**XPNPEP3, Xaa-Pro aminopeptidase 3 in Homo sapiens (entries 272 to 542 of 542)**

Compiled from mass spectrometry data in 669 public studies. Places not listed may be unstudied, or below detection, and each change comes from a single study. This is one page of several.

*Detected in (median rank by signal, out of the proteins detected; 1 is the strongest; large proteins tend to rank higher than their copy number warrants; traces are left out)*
SCaBER cells [no. 3000 of 5400 (1 study)]
CuFi-5 cells [no. 2500 of 3700 (1 study)]
MKL-1 cells (Homo sapiens with Merkel cell polyomavirus) [no. 2600 of 3900 (1 study)]
MRC-5 cells (Homo sapiens with Simian adenovirus Y25 with Severe acute respiratory syndrome coronavirus 2) [no. 3200 of 5900 (1 study)]
urothelial tumoroids [no. 2600 of 3800 (1 study)]
high-grade glioma [no. 2800 of 4600 (1 study)]
fibroblasts [no. 3500 of 7000 (4 studies, 3200 to 4700)]
HaCaT cells (Homo sapiens with Human alphaherpesvirus 1) [no. 3400 of 6600 (1 study)]
RC-K8 cells [no. 3700 of 7800 (1 study)]
fibroblasts (Homo sapiens with Human betaherpesvirus 5) [no. 3400 of 6900 (1 study)]
fibroblasts (Homo sapiens with human cytomegalovirus) [no. 3400 of 6600 (1 study)]
PEO1 cells [no. 3300 of 6300 (1 study)]
MDA-MB-231 cells [no. 3200 of 6000 (14 studies, middle half 2100 to 3900)]
Hs 578T cells [no. 3100 of 5600 (2 studies, 3100 to 3200)]
iPSC-derived neurons [no. 3600 of 7500 (4 studies, 87 to 4500)]
OECM-1 cells [no. 3400 of 6700 (1 study)]
SK-N-BE(2) cells [no. 3700 of 7600 (1 study)]
MDA-MB-415 cells [no. 2700 of 4000 (1 study)]
gastric cancer cell lines [no. 3700 of 7500 (1 study)]
A549-ACE2 cells (Homo sapiens with Severe acute respiratory syndrome coronavirus 2) [no. 3300 of 6000 (2 studies, 3000 to 3600)]
MRC-5 cells [no. 3300 of 5900 (1 study)]
pancreatic neuroendocrine neoplasm [no. 3600 of 7000 (1 study)]
HFFF-TERT fibroblasts (Homo sapiens with Human betaherpesvirus 5) [no. 3400 of 6200 (1 study)]
intestinal epithelial cell monolayers [no. 3200 of 5500 (1 study)]
iPSC-derived microglia [no. 3500 of 6700 (2 studies, 3000 to 4100)]
PSN1 cells [no. 4100 of 8900 (1 study)]
HPAC cells [no. 3400 of 6100 (1 study)]
BT-549 cells [no. 3800 of 7500 (1 study)]
NCI-H1975 cells [no. 3900 of 7900 (1 study)]
OVCAR-3 cells [no. 4100 of 8700 (2 studies, 3900 to 4300)]
SD-1 cells [no. 3300 of 5700 (1 study)]
organotypic epidermis [no. 3600 of 6700 (1 study)]
HT-29 cells [no. 4200 of 9100 (3 studies, 2800 to 5600)]
HSMM-C3 cells [no. 2800 of 4100 (1 study)]
MV4-11 cells [no. 3600 of 6700 (5 studies, 68 to 4700)]
OCI-AML3 cells [no. 3400 of 6000 (1 study)]
Merkel cell carcinoma xenograft tumor (Homo sapiens with Mus musculus) [no. 4600 of 11000 (1 study)]
RH36 cells [no. 2900 of 4300 (1 study)]
iPSC-derived astrocytes (Homo sapiens with JC polyomavirus) [no. 3900 of 7600 (1 study)]
AMO-1 cells [no. 3200 of 5300 (1 study)]
colon organoids [no. 3800 of 7500 (1 study)]
U937 cells [no. 3700 of 6800 (2 studies, 3300 to 4000)]
monocyte-derived macrophages [no. 3500 of 6300 (2 studies, 3200 to 3900)]
pleura [no. 3300 of 5500 (1 study)]
differentiated neural progenitor cells [no. 3500 of 5900 (1 study)]
LS1034 cells [no. 4000 of 7900 (1 study)]
cancer cell lines [no. 3800 of 6900 (2 studies, 3300 to 4200)]
urothelial cells (Homo sapiens with BK polyomavirus) [no. 3900 of 7500 (1 study)]
COR-L24 cells [no. 4200 of 8500 (1 study)]
A549-ACE2 cells (Homo sapiens with Severe acute respiratory syndrome-related coronavirus) [no. 3400 of 5700 (1 study)]
EA.hy926 cells [no. 4000 of 7900 (2 studies, 3600 to 4500)]
hepatic stellate cells [no. 3700 of 6400 (1 study)]
iPSC-derived retinal pigment epithelium [no. 4000 of 7600 (1 study)]
cultured adipocytes [no. 3500 of 6000 (1 study)]
PL-21 cells [no. 3500 of 5700 (1 study)]
HUVEC-CS cells [no. 3500 of 5900 (1 study)]
NCI-H929 cells [no. 4200 of 8500 (1 study)]
soleus muscle [no. 3500 of 5800 (1 study)]
U2OS cells [no. 3800 of 6600 (9 studies, middle half 3700 to 4300)]
JJN-3 cells [no. 4300 of 8400 (1 study)]
pancreatic cancer cells [no. 3300 of 5100 (2 studies, 2500 to 4200)]
low-grade serous ovarian carcinoma cell lines [no. 3500 of 5500 (1 study)]
Jurkat cells [no. 4100 of 7500 (8 studies, middle half 3800 to 4300)]
tumor pericytes [no. 3500 of 5600 (1 study)]
exocrine pancreas parenchyma [no. 3600 of 5900 (1 study)]
NALM-6 cells [no. 4300 of 8100 (1 study)]
cultured cancer cells [no. 4300 of 8300 (1 study)]
exocrine pancreas [no. 3900 of 6700 (1 study)]
2-cell embryo [no. 3700 of 6100 (1 study)]
Capan-2 cells [no. 3300 of 4900 (1 study)]
SK-N-BE(2)-C cells [no. 3300 of 4700 (1 study)]
HCCLM3 cells [no. 3600 of 5800 (1 study)]
MelJuSo cells [no. 3900 of 6700 (1 study)]
bronchial epithelial cells (Homo sapiens with Severe acute respiratory syndrome coronavirus 2) [no. 3500 of 5400 (1 study)]
DKFZ-BT40 cells [no. 3600 of 5600 (1 study)]
D283 Med cells [no. 4700 of 9600 (1 study)]
AGS cells [no. 3800 of 6500 (2 studies, 3500 to 4200)]
embryonic stem cells [no. 4300 of 8100 (4 studies, 3200 to 6000)]
TT cells [no. 4300 of 8100 (1 study)]
renal proximal tubular epithelial cells [no. 4200 of 7500 (1 study)]
thoracic aorta [no. 4000 of 6800 (1 study)]
SaOS-2 cells [no. 3600 of 5400 (2 studies, 2500 to 4600)]
lung tumor [no. 3900 of 6600 (3 studies, 2900 to 4100)]
pancreatic islets [no. 4000 of 6900 (1 study)]
NB1 cells [no. 4400 of 8300 (2 studies, 4400 to 4500)]
SH-SY5Y cells [no. 4500 of 8700 (7 studies, 380 to 5100)]
Ewing sarcoma xenograft tumors (Homo sapiens with Mus musculus) [no. 3600 of 5600 (1 study)]
K562 cells [no. 4100 of 6900 (14 studies, middle half 3100 to 4300)]
renal proximal tubular epithelial cells (Homo sapiens with BK polyomavirus) [no. 4200 of 7500 (1 study)]
urothelial cells [no. 4200 of 7500 (1 study)]
bronchial epithelial cells [no. 3600 of 5500 (1 study)]
placenta barrier model [no. 4200 of 7200 (1 study)]
A549 cells (Homo sapiens with Severe acute respiratory syndrome coronavirus 2) [no. 3900 of 6000 (2 studies, 3000 to 4700)]
microglia [no. 4200 of 7200 (1 study)]
A375 cells [no. 4300 of 7400 (6 studies, 1200 to 5200)]
iPSC-derived neuronal cells [no. 4400 of 7600 (1 study)]
HEK293 Flp-In cells [no. 4600 of 8400 (1 study)]
U1 cells (Homo sapiens with Human immunodeficiency virus 1) [no. 4000 of 6400 (1 study)]
mesenchymal stem cells [no. 4000 of 6300 (1 study)]
OV231 cells [no. 4300 of 7200 (1 study)]
iPSC-derived myoblasts [no. 3800 of 5700 (1 study)]
bronchial epithelial cells (Homo sapiens with Severe acute respiratory syndrome-related coronavirus) [no. 3700 of 5400 (1 study)]
iPSC-derived neural cells [no. 4600 of 8300 (1 study)]
iPSC-derived dopaminergic neurons [no. 4800 of 8800 (1 study)]
RCC4 cells [no. 4000 of 6300 (1 study)]
SKOV3-IP1 cells [no. 4000 of 6300 (1 study)]
BLM cells [no. 4500 of 7700 (1 study)]
DKFZ-BT66 cells [no. 3900 of 5700 (1 study)]
ML-2 cells [no. 3900 of 5800 (1 study)]
H460 cells [no. 4200 of 6500 (1 study)]
SW1463 cells [no. 4800 of 8600 (1 study)]
OCI-Ly1 cells [no. 4600 of 7900 (1 study)]
MCF7 and T47D cells [no. 4500 of 7400 (1 study)]
skin organoid epidermis [no. 4400 of 7100 (1 study)]
GAMG cells [no. 4300 of 6600 (1 study)]
embryoid bodies [no. 5200 of 9500 (1 study)]
OVCAR-8 cells [no. 4200 of 6300 (2 studies, 4100 to 4300)]
NCI-H292 cells [no. 4100 of 6000 (1 study)]
lentoid bodies [no. 5000 of 8700 (1 study)]
fibroblasts (Homo sapiens with Murine respirovirus) [no. 4600 of 7300 (1 study)]
colon goblet cells [no. 4500 of 6800 (1 study)]
BT-20 cells [no. 4900 of 8100 (1 study)]
LM2 cells [no. 4700 of 7100 (1 study)]
A549-hACE2 cells [no. 4600 of 6700 (1 study)]
liver sinusoidal endothelial cells [no. 4600 of 6800 (1 study)]
hESC-derived organoids [no. 4700 of 7200 (1 study)]
white matter [no. 4700 of 6900 (1 study)]
SNU-423 cells [no. 4600 of 6600 (1 study)]
TEX cells [no. 4600 of 6800 (1 study)]
prefrontal cortex [no. 5200 of 8500 (1 study)]
A549-hACE2 cells (Homo sapiens with Severe acute respiratory syndrome coronavirus 2) [no. 4700 of 6700 (1 study)]
head and neck squamous cell carcinoma tumor [no. 5500 of 9200 (1 study)]
SK-MEL-147 cells [no. 5100 of 8000 (1 study)]
Flp-In 293 cells [no. 5100 of 7700 (1 study)]
foreskin fibroblasts [no. 5600 of 9000 (1 study)]
SEM cells [no. 5400 of 8100 (1 study)]
T-ALL cells [no. 5200 of 7500 (1 study)]
pancreatic tumor [no. 5300 of 7600 (1 study)]

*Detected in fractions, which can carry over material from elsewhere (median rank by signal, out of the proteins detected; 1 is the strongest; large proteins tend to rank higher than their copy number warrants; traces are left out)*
foreskin fibroblasts, cytoplasm [no. 64 of 5900 (1 study)]
brain microvascular endothelial cells, extracellular vesicles [no. 120 of 2900 (1 study)]
blood plasma, extracellular vesicles [no. 200 of 1600 (2 studies, 100 to 300)]
glioblastoma cells, mitochondria-associated membranes [no. 700 of 7500 (1 study)]
NCCIT cells, membranes [no. 580 of 3400 (1 study)]
HAP1 cells, mitochondria [no. 580 of 2700 (1 study)]
HEK293T cells, mitochondria [no. 620 of 2800 (3 studies, 550 to 860)]
PC-3 cells, membranes [no. 840 of 4600 (1 study)]
foreskin fibroblasts, nucleus [no. 930 of 4500 (1 study)]
HEK293 cells, mitochondria [no. 850 of 3400 (5 studies, 270 to 2100)]
K562 cells, mitochondria [no. 920 of 3100 (1 study)]
engineered vascular tissue, ECM-enriched extract (guanidine) [no. 1600 of 7800 (1 study)]
HEK293T cells, microsomes [no. 1900 of 6400 (1 study)]

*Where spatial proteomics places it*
mitochondrion [U2OS cells, NCI-H1975 cells, NCI-H2009 cells, Flp-In 293 cells, MRC-5 cells, HFFF2 cells, fibroblasts, liver, HEK293 cells, SGBS adipocytes, THP-1 cells, iPSC-CMs]

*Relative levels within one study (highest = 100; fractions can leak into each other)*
endometrium cancer cell lines 100, autonomic ganglia cancer cell lines 85, soft tissue cancer cell lines 84, biliary tract cancer cell lines 82, down to stomach cancer cell lines 49
HCC1419 cells 100, T47D cells 78, HCC1143 cells 76, CAL-51 cells 60, down to BT-20 cells 32
HCC2157 cells 100, MDA-MB-453 cells 94, SUM185PE cells 72, HCC1937 cells 70, down to MDA-MB-231 cells 49
hepatocytes 100, Kupffer cells 8, hepatic stellate cells 8, liver sinusoidal endothelial cells 4
SIG-M5 cells 100, SD-1 cells 83, OCI-AML3 cells 81, PL-21 cells 72, down to KG-1a cells 22
G-361 cells 100, SK-MEL-1 cells 88, SK-MEL-3 cells 82, RPMI-7951 cells 64, down to A375 cells 43
MN-60 cells 100, COG-LL-356h cells 79, MOLT-13 cells 78, KARPAS-45 cells 77, down to COG-LL-394h cells 31
KYSE-270 cells 100, SU.86.86 cells 88, COR-L24 cells 51, TT cells 44
CAL-33 cells 100, HEK293T cells 81, Jurkat cells 39, SK-N-AS cells 35
HEK293T cells 100, HCT116 cells 97, U2OS cells 66, RPE1 cells 57
PH5CH hepatocytes 100, Huh7 cells 75, Hep3B cells 73, SNU-182 cells 68, down to HLF cells 37
SK-MEL-2 cells 100, NCI-H2030 cells 53, MCF7 cells 51, NCI-H1975 cells 49, down to K562 cells 18
PANC-1 cells 100, HPAC cells 76, MIA PaCa-2 cells 72, Panc 10.05 cells 38, down to AsPC-1 cells 13
PH5CM-LTb1 cells 100, PH5CH-LTm cells 99, PH5CH cells 74, Huh7 cells 56, down to HLF cells 28
NCI-H1437 cells culture medium 100, NCI-H1975 cells culture medium 40, NCI-H23 cells culture medium 27
CaOV3 cells 100, A2780 cells 64, NIH:OVCAR-3 cells 62, ES-2 cells 61, down to KURAMOCHI cells 33
NOMO-1 cells 100, K562 cells 50, MOLM-16 cells 35
MCF10A cells 100, BT-549 cells 1, MDA-MB-231 cells 1
fractions of HEK293T cells: whole 100, microsomes 52, REEP5-positive ER membrane vesicles 17
fractions of HEK293T cells: whole 100, microsomes 52, SEC61b-positive ER membrane vesicles 41
fractions of MDA-MB-231 cells: motile vesicles 100, blebbisomes 57, large extracellular vesicles 21, small extracellular vesicles 4

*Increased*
human 1BR3-hTERT immortalized fibroblasts; 6 Gy irradiation (48 h) vs untreated, in PBRM1 knockout cells: 1.3× (n=2)
human 22Rv1 prostate cancer cells; PeS-9 (4 µM, 48 h) vs DMSO vehicle: 1.5× (n=3)
primary B cells isolated from human peripheral blood and cultured; EBV infection (4 days) vs uninfected: 1.5× (n=3)
primary B cells isolated from human peripheral blood and cultured; EBV infection (7 days) vs uninfected: 1.5× (n=3)
primary B cells isolated from human peripheral blood and cultured; EBV infection (14 days) vs uninfected: 1.6× (n=3)
primary B cells isolated from human peripheral blood and cultured; EBV infection (28 days) vs uninfected: 1.7× (n=3)
chromatin fraction of human BLaER1 cells; 24 h after induction vs uninduced, both DMSO vehicle: 3.1× (n=3)
surgically resected breast tissue from patients with triple-negative breast cancer; triple-negative breast tumor vs matched adjacent non-tumor tissue: 1.9× (n=9)
normal human dermal fibroblasts cultured in vitro; conversion into adipocyte-like cells vs non-converted fibroblasts: 2.7× (n=6)
human neocortex-derived neuroepithelial stem cell cultures; 90 days of differentiation vs undifferentiated stem cells: 4.2× (n=3)
adipocytes differentiated in culture from stromal vascular fraction cells of human subcutaneous adipose tissue; rosiglitazone vs solvent control: 3.3× (n=7)
human EW-7 Ewing sarcoma cells with doxycycline-inducible EWSR1-FLI1 shRNA; doxycycline-induced EWSR1-FLI1 knockdown vs untreated: 1.6× (n=3)
human HCT-116 colon cancer cells; CB039 (24 h) vs DMSO: 1.5× (n=4)
human HCT116 cells; indisulam (24 h) vs DMSO: 1.7× (n=6)
human HEK293T cells; chronic heat stress 39 °C for 1 day vs 37 °C, Hsp90α knockout: 1.6× (n=3)
human HEK293T cells; chronic heat stress 39 °C for 1 day vs 37 °C, Hsp90β knockout: 1.5× (n=3)
induced hepatocytes differentiated from human iPSCs in culture vs human induced pluripotent stem cells; induced hepatocytes vs iPSCs, both control: 1.8× (n=5)
H9 human embryonic stem cells differentiating into induced neurons by NGN2 induction; day 1 vs day 0 of neuronal differentiation: 1.3× (n=2)
H9 human embryonic stem cells differentiating into induced neurons by NGN2 induction; day 2 vs day 0 of neuronal differentiation: 1.4× (n=2)
H9 human embryonic stem cells differentiating into induced neurons by NGN2 induction; day 4 vs day 0 of neuronal differentiation: 1.9× (n=2)
H9 human embryonic stem cells differentiating into induced neurons by NGN2 induction; day 6 vs day 0 of neuronal differentiation: 2.2× (n=2)
H9 human embryonic stem cells differentiating into induced neurons by NGN2 induction; day 12 vs day 0 of neuronal differentiation: 1.6× (n=2)
human iPSC-derived cardiomyocytes; day 60 vs day 5 of maturation, wild type: 3.3× (n=3)
human iPSC-derived cardiomyocytes; day 60 vs day 5 of maturation, cTnC D65A mutant: 7× (n=3)
human induced pluripotent stem cells differentiated into keratinocytes in culture; day 17 of differentiation vs day 0: 1.6× (n=5)
human Ff-I01 iPSCs differentiated into hepatocyte-like cells in 2D culture; day 13 of differentiation vs day 0 iPSCs: 1.5× (n=3)
human Ff-I01 iPSCs differentiated into hepatocyte-like cells in 2D culture; day 17 of differentiation vs day 0 iPSCs: 2.1× (n=2)
human LM3 hepatocellular carcinoma cells; MALAT1 knockdown vs negative control: quantified only in MALAT1 knockdown (n=3)
human LNCaP prostate cancer cells vs human RWPE-1 benign prostate epithelial cells; LNCaP prostate cancer cells vs benign RWPE-1 cells, both in MEM: 3.3× (n=3)
human MDA-MB-231 triple-negative breast cancer cells; cisplatin-resistant vs cisplatin-sensitive: 1.6× (n=3)
human MDA-MB-231 breast cancer cells; palbociclib (7 days) vs DMSO, in serum-containing medium: 1.3× (n=2)
human MDA-MB-231 breast cancer cells; palbociclib (7 days) vs DMSO, serum-free medium for the last 24 h: 1.4× (n=3)
human MM.1S multiple myeloma cells; E14 (1 µM, 18 h) vs DMSO: 1.6× (n=4)
primary human myotubes differentiated in culture from skeletal muscle myoblasts in serum-free medium; IGF1 supplementation vs none, day 8 of differentiation: 2.2× (n=4)
human OE33 oesophageal adenocarcinoma cells; radioresistant OE33R vs parental radiosensitive OE33P: 1.5× (n=4)
pancreatic cells differentiated in vitro from human embryonic stem cell line HUES8; day 59 duct-like organoids vs day 13 pancreatic progenitors: 1.3× (n=3)
human SH-SY5Y neuroblastoma cells; retinoic acid in 10% FBS for 6 days vs undifferentiated: 2.9× (n=3)
human SH-SY5Y neuroblastoma cells; retinoic acid then retinoic acid plus TPA in 10% FBS for 6 days vs undifferentiated: 2.7× (n=3)
human SH-SY5Y neuroblastoma cells; retinoic acid in 3% FBS for 6 days vs undifferentiated: 2.7× (n=3)
human SH-SY5Y neuroblastoma cells; retinoic acid then retinoic acid plus TPA in 3% FBS for 6 days vs undifferentiated: 2.2× (n=3)
PMA-differentiated human THP-1 macrophages vs human THP-1 cells; PMA-differentiated M0 macrophages vs undifferentiated THP-1 monocytes: 1.9× (n=3)
human U-2 OS osteosarcoma cells; CPSF6 knockdown vs non-silencing control, both at 37 °C: 1.7× (n=4)
human UM-Chor1 chordoma cells expressing Cas9; TBXT-inhibiting DARPin D4 vs control DARPin E3_5, both with non-targeting sgRNA: 2.4× (n=3)
human UM-Chor1 chordoma cells expressing Cas9; TBXT-inhibiting DARPin D4 vs control DARPin E3_5, both with IGFBP3 knockout: 1.8× (n=3)

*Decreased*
human A1847 ovarian cancer cells; dBET6-resistant vs parental: quantified only in parental (n=4)
human A1847 ovarian cancer cells; thalidomide-degrader-resistant vs parental: quantified only in parental (n=4)
human A549 cells; PR8 virus with NS1 F103/M106 infection vs mock: 1.7× (n=6)
human BT-549 breast cancer cells vs human MCF-10A breast epithelial cells; BT-549 triple-negative breast cancer cells vs non-tumorigenic MCF-10A cells: 29× (n=9)
human C3A hepatocellular carcinoma cells; 3D culture vs 2D culture: 1.7× (n=3)
engineered cardiac microtissues from human embryonic stem cell-derived cardiomyocytes and fibroblasts; hESC-macrophage engraftment vs no macrophages, day 3: 1.7× (n=7)
human CHLA-25 Ewing sarcoma cells with doxycycline-inducible EWSR1-ERG shRNA; doxycycline-induced EWSR1-ERG knockdown vs untreated: 1.7× (n=3)
10-week cortical organoids differentiated from human induced pluripotent stem cells vs human induced pluripotent stem cells (UCLiOO017-A-1 line); cortical organoids (IDMA medium) vs undifferentiated iPSCs: quantified only in iPSC (n=3)
FACS-sorted erythroid cells from in vitro differentiation of human CD34+ hematopoietic stem and progenitor cells; orthochromatic stage vs polychromatophilic stage: 2× (n=4)
microdissected parenchymal regions of pancreas from pancreatic ductal adenocarcinoma patients; neoplastic parenchyma vs histologically healthy acinar parenchyma: 2.3× (n=9)
laser-microdissected epithelial cells from human fallopian tube lesions and high-grade serous carcinoma; STIL vs FOXJ1-negative epithelium: 2.1× (n=8)
laser-microdissected epithelial cells from human fallopian tube lesions and high-grade serous carcinoma; invasive carcinoma vs FOXJ1-negative epithelium: 1.9× (n=6)
human GSC456 glioblastoma stem cells; YRDC knockdown vs control knockdown, both in high threonine medium: 1.3× (n=4)
human HEK293 cells; COX6B1 knockout vs wild type: 1.9× (n=3)
human HEK293 cells; ATP5F1B knockout vs wild type: 1.7× (n=3)
human HEK cells with inducible His-tagged SPG7; doxycycline-induced SPG7 E409Q vs uninduced (DMSO): 2.8× (n=5)
H9 human embryonic stem cells differentiating into induced neurons by NGN2 induction; day 10 vs day 0 of neuronal differentiation: 1.4× (n=2)
decellularized extracellular matrix deposited by iPSC-derived cardiac fibroblasts; pro-fibrotic conditions (no bFGF, higher seeding density) vs control (bFGF): 2× (n=3)
human jejunal enteroids derived from adult stem cells; apical-out suspension culture vs Matrigel culture, both in differentiation medium for 6 days: 3.8× (n=4)
liver tissue from patients with hepatocellular carcinoma; hepatocellular carcinoma tumor vs adjacent non-tumor tissue: 2.3× (n=124)
human LUHMES cells differentiated towards neurons in culture; day 15 of differentiation vs day 0, wild type: 2× (n=3)
human MCF7 breast cancer cells; long-term estrogen-deprived (LTED) vs parental, both serum-starved and unstimulated: 1.8× (n=3)
human MCF7 breast cancer cells; long-term estrogen-deprived (LTED) cells in their own estrogen-free medium vs parental cells in normal medium: 1.6× (n=3)
human MCF7 breast cancer cells; long-term estrogen deprivation vs parental regular medium: 1.7× (n=3)
human MDA-MB-231 triple-negative breast cancer cells; TR-57 (150 nM, 48 h) vs DMSO vehicle: 2.9× (n=11)
human MDA-MB-231 breast cancer cells vs human MCF-10A breast epithelial cells; MDA-MB-231 triple-negative breast cancer cells vs non-tumorigenic MCF-10A cells: 120× (n=9)
in vitro polarized macrophages derived from blood monocytes of healthy donors; M1 polarization (LPS + IFN-gamma) vs M2 polarization (IL-4 + IL-13): quantified only in M2 macrophages (n=3)
human PaTu-8902 pancreatic cancer cells; 500 nM brequinar (7 days) vs DMSO: 1.9× (n=3)
human PaTu-8902 pancreatic cancer cells; 5 uM brequinar (7 days) vs DMSO: 3.1× (n=3)
human ReNcell neural stem cells differentiated into neurons; day 18 vs day 0 of neuronal induction, 3D culture: 1.4× (n=2)
human RPE1 cells arrested in G1 with palbociclib; palbociclib 6 days vs 2 days: 1.5× (n=3)
formalin-fixed paraffin-embedded testis biopsies from men with azoospermia; Sertoli cell only syndrome vs obstructive azoospermia with normal spermatogenesis: 1.6× (n=9)
human U251 glioblastoma cells under continuous temozolomide treatment; temozolomide for 6 days vs untreated: 1.6× (n=5)

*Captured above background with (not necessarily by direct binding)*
engineered vascular tissues (fibrin-based 3D hydrogels) from primary human aortic smooth muscle cells, deglycosylated; guanidine-extracted ECM-enriched fraction vs tissue lysis buffer soluble fraction: 10× (n=7)
streptavidin pull-downs of biotin-labelled proteins from human HEK293 cells expressing mitochondrial matrix-targeted APEX2; MTS-APEX2 labelling pull-down vs negative control: quantified only in MTS-APEX2 (n=3)
antibody-guided proximity-labeling pull-downs from human HEK293T cells; anti-SSBP1 antibody vs control IgG: 5.6× (n=3)
Strep-Tactin pull-downs from human HEK293T whole cell extract; Strep-tagged ubiquitin pull-down vs empty beads: 4× (n=3)
anti-FLAG pull-downs from human HEK293T cells; FLAG-USP19 pull-down vs FLAG-MXRA8 pull-down: 71× (n=4)
anti-His magnetic bead pull-downs from lysates of human Huh7 cells; His-VHHp62 pull-down vs beads without VHHp62: quantified only in WT VHHp62 (n=3)

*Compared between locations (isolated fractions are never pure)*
Homo sapiens A549 cells; late vs early endosomes, infected without amphotericin B: 1.8× higher (n=3)
Homo sapiens CD4+ T cells; membrane/organelle fraction vs cytosol, resting cells: 4.1× higher (n=3)
laser-microdissected epithelial cells from human fallopian tube lesions and high-grade serous carcinoma; FOXJ1-positive vs FOXJ1-negative epithelium: 2.5× higher (n=25)
Homo sapiens foreskin fibroblasts; nuclear vs cytoplasmic fraction, mock-infected: 6.6× lower (n=3)
Homo sapiens HEK293F cells; nuclear fraction vs cytoplasmic fraction: 3.6× lower (n=4)
human HEK293T cells expressing cleavable epitope-tagged REEP5; microsomes vs cell lysate: 2× lower (n=3)
human HEK293T cells expressing cleavable epitope-tagged SEC61b; microsomes vs cell lysate: 1.9× lower (n=3)
Homo sapiens; hepatic stellate cells vs hepatocytes: 12× lower (n=3)
Homo sapiens; HepG2 cells vs PH5CH hepatocytes: 1.6× lower (n=3)
Homo sapiens; HLE cells vs PH5CH hepatocytes: 1.9× lower (n=3)
Homo sapiens; KURAMOCHI vs NIHOVCAR3 cells: 1.7× lower (n=6)
Homo sapiens; KURAMOCHI vs CAOV3 cells: 2.6× lower (n=6)
Homo sapiens; liver sinusoidal endothelial cells vs hepatocytes: 23× lower (n=3)
extracellular vesicles from human MDA-MB-231 breast cancer cells; MoVes vs small EVs: 23× higher (n=3)
Homo sapiens; SCC-25 cells vs HSC-6 cells: 1.8× lower (n=3)